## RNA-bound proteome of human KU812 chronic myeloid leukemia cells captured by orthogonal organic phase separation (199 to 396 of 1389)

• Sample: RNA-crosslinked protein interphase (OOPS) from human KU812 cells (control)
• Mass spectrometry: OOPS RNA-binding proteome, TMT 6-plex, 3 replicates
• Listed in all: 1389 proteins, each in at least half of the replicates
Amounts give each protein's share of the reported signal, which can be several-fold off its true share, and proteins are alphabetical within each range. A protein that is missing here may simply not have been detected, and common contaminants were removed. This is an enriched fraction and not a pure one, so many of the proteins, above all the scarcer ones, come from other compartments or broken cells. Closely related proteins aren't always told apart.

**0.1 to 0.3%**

| gene name | protein name | usual location |
| --- | --- | --- |
| AHNAK | Neuroblast differentiation-associated protein AHNAK | nucleus |
| API5 | Apoptosis inhibitor 5 | nucleus and cytoplasm |
| ATP5F1A | ATP synthase F(1) complex subunit alpha, mitochondrial | mitochondrion and cell membrane |
| CALU | Calumenin | endoplasmic reticulum and Golgi |
| CANX | Calnexin |  |
| CCT3 | T-complex protein 1 subunit gamma | cytoplasm |
| CCT5 | Chaperonin containing TCP1 subunit 5 |  |
| CFL1 | Cofilin 1 |  |
| DDX21 | Nucleolar RNA helicase 2 | nucleus and nucleolus |
| EEF1D | Elongation factor 1-delta | nucleus |
| FBL | rRNA 2'-O-methyltransferase fibrillarin | nucleus and nucleolus |
| FEN1 | Flap endonuclease 1 | nucleus and nucleolus |
| GSTP1 | Glutathione S-transferase P | cytoplasm and mitochondrion |
| H2AC20 | Histone H2A type 2-C | nucleus and chromosome |
| H3-3A | Histone H3.3 | nucleus and chromosome |
| KRT18 | Keratin, type I cytoskeletal 18 | nucleus and cytoplasm |
| LDHA | L-lactate dehydrogenase A chain | cytoplasm |
| LYAR | Cell growth-regulating nucleolar protein | nucleus and nucleolus |
| MAGEB2 | Melanoma-associated antigen B2 |  |
| MKI67 | Proliferation marker protein Ki-67 | chromosome and nucleus |
| NAA15 | N-alpha-acetyltransferase 15, NatA auxiliary subunit | cytoplasm and nucleus |
| PABPC4 | Polyadenylate-binding protein |  |
| PARP1 | Poly [ADP-ribose] polymerase 1 | chromosome and nucleus |
| PPA1 | Inorganic pyrophosphatase | cytoplasm |
| PRRC2A | Protein PRRC2A | cytoplasm and nucleus |
| PSPC1 | Paraspeckle component 1 | nucleus and nucleolus |
| RACGAP1 | Rac GTPase-activating protein 1 | nucleus and cytoplasm |
| RAN | GTP-binding nuclear protein Ran |  |
| RNPS1 | RNA-binding protein with serine-rich domain 1 |  |
| RPL17 | Large ribosomal subunit protein uL22 |  |
| RPL7A | Large ribosomal subunit protein eL8 | cytoplasm |
| RPS10 | Small ribosomal subunit protein eS10 | cytoplasm and nucleus |
| RPS25 | Small ribosomal subunit protein eS25 | cytoplasm |
| RPS5 | Ribosomal protein S5 |  |
| RPS8 | Small ribosomal subunit protein eS8 | cytoplasm and membrane |
| RPS9 | Small ribosomal subunit protein uS4 | cytoplasm and nucleus |
| SOD1 | Superoxide dismutase [Cu-Zn] | cytoplasm and nucleus |
| SRSF7 | Serine/arginine-rich splicing factor 7 | nucleus and cytoplasm |
| SRSF9 | Serine and arginine rich splicing factor 9 |  |
| TALDO1 | Transaldolase | nucleus and cytoplasm |
| TGOLN2 | Trans-Golgi network integral membrane protein 2 | cell membrane and Golgi |
| TPM3 | Tropomyosin 3 |  |
| YBX3 | Y-box-binding protein 3 | cytoplasm and nucleus |
| YWHAZ | 14-3-3 protein zeta/delta | cytoplasm and melanosome |
| ZC3H15 | Zinc finger CCCH domain-containing protein 15 | cytoplasm and nucleus |

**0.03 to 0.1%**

| gene name | protein | usual location |
| --- | --- | --- |
| AARS1 | Alanine--tRNA ligase |  |
| ALDOC | Fructose-bisphosphate aldolase C |  |
| ALYREF | Aly/REF export factor |  |
| ATXN2L | Ataxin-2-like protein | membrane and cytoplasm |
| BLVRB | Flavin reductase (NADPH) | cytoplasm |
| BRD2 | Bromodomain-containing protein 2 |  |
| BRD3 | Bromodomain-containing protein 3 | nucleus and chromosome |
| BTF3 | Transcription factor BTF3 | cytoplasm and nucleus |
| C1QBP | Complement component 1 Q subcomponent-binding protein, mitochondrial | mitochondrion and nucleus |
| CACYBP | Calcyclin-binding protein | nucleus and cytoplasm |
| CBX3 | Chromobox protein homolog 3 | nucleus |
| CCT2 | T-complex protein 1 subunit beta | cytoplasm |
| CCT6A | T-complex protein 1 subunit zeta | cytoplasm |
| CELF2 | CUGBP Elav-like family member 2 |  |
| CHD1 | DNA helicase |  |
| COIL | Coilin | nucleus and cajal body |
| CSTF2 | Cleavage stimulation factor subunit 2 | nucleus |
| CTR9 | RNA polymerase-associated protein CTR9 homolog | nucleus |
| CWC22 | Pre-mRNA-splicing factor CWC22 homolog | nucleus |
| DDX23 | Probable ATP-dependent RNA helicase DDX23 | nucleus and chromosome |
| DDX39B | Spliceosome RNA helicase DDX39B | nucleus and cytoplasm |
| DHX9 | ATP-dependent RNA helicase A | nucleus and nucleoplasm |
| DNAJC8 | DnaJ homolog subfamily C member 8 | nucleus |
| DUT | Deoxyuridine 5'-triphosphate nucleotidohydrolase, mitochondrial | nucleus and mitochondrion |
| EEF1B2 | Elongation factor 1-beta |  |
| EEF1G | Elongation factor 1-gamma |  |
| EIF2S2 | Eukaryotic translation initiation factor 2 subunit 2 | cytoplasm and cytosol |
| EIF3D | Eukaryotic translation initiation factor 3 subunit D | cytoplasm |
| EIF4A1 | Eukaryotic initiation factor 4A-I | cytoplasm and perinuclear region |
| EIF4H | Eukaryotic translation initiation factor 4H | cytoplasm and perinuclear region |
| EMD | Emerin | nucleus |
| EZR | Ezrin | apical cell membrane and cell projection |
| FIP1L1 | Pre-mRNA 3'-end-processing factor FIP1 |  |
| FLNA | Filamin-A | cytoplasm and cell cortex |
| FTH1 | Ferritin heavy chain | cytoplasm and lysosome |
| G3BP1 | Ras GTPase-activating protein-binding protein 1 | cytoplasm and cytosol |
| GNL2 | Nucleolar GTP-binding protein 2 | nucleus and nucleolus |
| GPATCH8 | G patch domain-containing protein 8 |  |
| GPI | Glucose-6-phosphate isomerase | cytoplasm and secreted |
| GRSF1 | G-rich sequence factor 1 | mitochondrion and cytoplasm |
| GYPC | Glycophorin-C | cell membrane |
| H1-2 | Histone H1.2 | nucleus and chromosome |
| H1-5 | Histone H1.5 | nucleus and chromosome |
| H2AZ2 | Histone H2A.V | nucleus and chromosome |
| H3BNC9 | Small ribosomal subunit protein eS17 |  |
| HDGFL3 | Hepatoma-derived growth factor-related protein 3 | nucleus |
| HMGB2 | High mobility group protein B2 | nucleus and chromosome |
| HSPE1 | 10 kDa heat shock protein, mitochondrial | mitochondrion |
| IK | Protein Red | nucleus and nucleoplasm |
| IMPDH | Inosine-5'-monophosphate dehydrogenase |  |
| IPO5 | Importin 5 |  |
| ITGA5 | Integrin alpha-5 | cell membrane and cell junction |
| IWS1 | Protein IWS1 homolog | nucleus |
| JMJD6 | Jumonji domain containing 6, arginine demethylase and lysine hydroxylase |  |
| KARS1 | Lysine--tRNA ligase | cytoplasm and cytosol |
| KPNA2 | Importin subunit alpha-1 | cytoplasm and nucleus |
| KPNB1 | Importin subunit beta-1 | cytoplasm and nucleus |
| KRT19 | Keratin, type I cytoskeletal 19 |  |
| LRRC47 | Leucine-rich repeat-containing protein 47 |  |
| M6PR | Cation-dependent mannose-6-phosphate receptor | lysosome |
| MTDH | Protein LYRIC | endoplasmic reticulum and nucleus |
| NACA | Nascent polypeptide associated complex subunit alpha |  |
| NAP1L1 | Nucleosome assembly protein 1 like 1 |  |
| NAP1L4 | Nucleosome assembly protein 1-like 4 | nucleus and cytoplasm |
| NME1-NME2 | Nucleoside diphosphate kinase |  |
| NOB1 | RNA-binding protein NOB1 | nucleus |
| NOP56 | Nucleolar protein 56 | nucleus and nucleolus |
| NOP58 | Nucleolar protein 58 | nucleus and nucleolus |
| NSUN2 | RNA cytosine C(5)-methyltransferase NSUN2 | nucleus and nucleolus |
| NUCKS1 | Nuclear ubiquitous casein and cyclin-dependent kinase substrate 1 | nucleus and chromosome |
| OLA1 | Obg-like ATPase 1 | cytoplasm and nucleus |
| PAF1 | RNA polymerase II-associated factor 1 homolog | nucleus |
| PAICS | Bifunctional phosphoribosylaminoimidazole carboxylase/phosphoribosylaminoimidazole succinocarboxamide synthetase |  |
| PARK7 | Parkinson disease protein 7 | cell membrane and cytoplasm |
| PDCD6IP | Programmed cell death 6-interacting protein | cytoplasm and cytosol |
| PDIA4 | Protein disulfide-isomerase A4 | endoplasmic reticulum and melanosome |
| PDIA6 | Protein disulfide-isomerase A6 | endoplasmic reticulum and cell membrane |
| PEBP1 | Phosphatidylethanolamine-binding protein 1 | cytoplasm |
| PFN1 | Profilin-1 | cytoplasm and cytoskeleton |
| PGAM1 | Phosphoglycerate mutase 1 |  |
| PGD | 6-phosphogluconate dehydrogenase, decarboxylating | cytoplasm |
| PHGDH | D-3-phosphoglycerate dehydrogenase |  |
| PKM | Pyruvate kinase |  |
| PRPF38B | Pre-mRNA-splicing factor 38B | nucleus |
| PSMA1 | Proteasome subunit alpha type-1 | cytoplasm and nucleus |
| PSMC4 | 26S proteasome regulatory subunit 6B | cytoplasm and nucleus |
| PTCD3 | Small ribosomal subunit protein mS39 | mitochondrion |
| PTGES3 | Prostaglandin E synthase 3 |  |
| PUF60 | Poly(U)-binding-splicing factor PUF60 |  |
| RACK1 | Small ribosomal subunit protein RACK1 | cell membrane and cytoplasm |
| RANBP1 | Ran-specific GTPase-activating protein |  |
| RBM10 | RNA-binding protein 10 | nucleus |
| RBM19 | Probable RNA-binding protein 19 | nucleus and nucleolus |
| RBM4 | RNA-binding protein 4 | nucleus and nucleolus |
| RNH1 | Ribonuclease inhibitor | cytoplasm and nucleus |
| RPL13A | Large ribosomal subunit protein uL13 | cytoplasm |
| RPL21 | Large ribosomal subunit protein eL21 | cytoplasm and cytosol |
| RPL26 | Large ribosomal subunit protein uL24 | cytoplasm |
| RPL31 | Large ribosomal subunit protein eL31 | cytoplasm |
| RPL32 | Ribosomal protein L32 |  |
| RPL34 | Large ribosomal subunit protein eL34 | cytoplasm and cytosol |
| RPS12 | Small ribosomal subunit protein eS12 | cytoplasm and nucleus |
| RPS13 | Small ribosomal subunit protein uS15 | cytoplasm and nucleus |
| RPS14 | Ribosomal protein S14 |  |
| RPS16 | Ribosomal protein S16 |  |
| RPS18 | Small ribosomal subunit protein uS13 | cytoplasm |
| RPS6 | Small ribosomal subunit protein eS6 | cytoplasm and nucleus |
| RPS7 | Small ribosomal subunit protein eS7 | cytoplasm and cytoskeleton |
| RRP1 | Ribosomal RNA processing protein 1 homolog A | nucleus and nucleolus |
| RSRC1 | Serine/Arginine-related protein 53 | nucleus and cytoplasm |
| SAFB2 | Scaffold attachment factor B2 | cytoplasm and nucleus |
| SCARB1 | SCARB1 protein |  |
| SDF4 | 45 kDa calcium-binding protein |  |
| SERPINH1 | Serpin family H member 1 |  |
| SF3A3 | Splicing factor 3A subunit 3 | nucleus |
| SF3B1 | Splicing factor 3B subunit 1 | nucleus |
| SF3B2 | Splicing factor 3B subunit 2 | nucleus |
| SLC1A5 | Neutral amino acid transporter B(0) | cell membrane and melanosome |
| SLTM | SAFB-like transcription modulator | nucleus |
| SND1 | Staphylococcal nuclease domain-containing protein 1 | cytoplasm and nucleus |
| SNRPG | Small nuclear ribonucleoprotein G |  |
| SON | Protein SON | nucleus |
| SREK1 | Splicing regulatory glutamine/lysine-rich protein 1 | nucleus |
| SRSF10 | Serine/arginine-rich splicing factor 10 | nucleus and cytoplasm |
| SRSF2 | Serine and arginine rich splicing factor 2 |  |
| SRSF3 | Serine/arginine-rich splicing factor 3 | nucleus and cytoplasm |
| SSBP1 | Single-stranded DNA-binding protein, mitochondrial | mitochondrion |
| SUB1 | Activated RNA polymerase II transcriptional coactivator p15 | nucleus |
| TFAM | Transcription factor A, mitochondrial | mitochondrion |
| TMEM9 | Proton-transporting V-type ATPase complex assembly regulator TMEM9 | lysosome and late endosome membrane |
| TMPO | Lamina-associated polypeptide 2, isoform alpha | nucleus and chromosome |
| TPP1 | Tripeptidyl-peptidase 1 | lysosome and melanosome |
| TPR | Nucleoprotein TPR | nucleus and nuclear pore complex |
| TRMT10C | tRNA methyltransferase 10 homolog C | mitochondrion |
| TRMT2A | tRNA (uracil-5-)-methyltransferase homolog A | cytoplasm and cytosol |
| TUBA4A | Tubulin alpha-4A chain | cytoplasm and cytoskeleton |
| TUFM | Elongation factor Tu, mitochondrial | mitochondrion |
| TUT1 | Speckle targeted PIP5K1A-regulated poly(A) polymerase |  |
| TXN | Thioredoxin | nucleus and cytoplasm |
| UBA1 | Ubiquitin-like modifier-activating enzyme 1 | cytoplasm and mitochondrion |
| UBE2L3 | Ubiquitin-conjugating enzyme E2 L3 | nucleus and cytoplasm |
| USP14 | Ubiquitin carboxyl-terminal hydrolase 14 | cytoplasm and cell membrane |
| UTP14A | U3 small nucleolar RNA-associated protein 14 homolog A | nucleus and nucleolus |
| VAPA | Vesicle-associated membrane protein-associated protein A | endoplasmic reticulum and cell membrane |
| WARS1 | Tryptophan--tRNA ligase, cytoplasmic | cytoplasm |
| XPO1 | Exportin 1 |  |
| XRCC5 | X-ray repair cross-complementing protein 5 | nucleus and nucleolus |
| YTHDC1 | YTH domain-containing family protein |  |
| YWHAB | 14-3-3 protein beta/alpha | cytoplasm and melanosome |
| ZC3HAV1 | Zinc finger CCCH-type antiviral protein 1 | cytoplasm and nucleus |
| ZCCHC3 | Zinc finger CCHC domain-containing protein 3 | cytoplasm |
| ZNF326 | DBIRD complex subunit ZNF326 | nucleus |
| ZRANB2 | Zinc finger Ran-binding domain-containing protein 2 | nucleus |